**Glycine max A0A0R0HYJ0 (acylaminoacyl-peptidase)**

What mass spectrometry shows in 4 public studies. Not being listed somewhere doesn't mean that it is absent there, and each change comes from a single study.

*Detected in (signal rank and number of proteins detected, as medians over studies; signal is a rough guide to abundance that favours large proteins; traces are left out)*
* leaf | #1100 of 4500 (2 studies, 790 to 1500)
* seed | #2000 of 3500 (1 study)
* alternative protein food | #2600 of 4300 (1 study)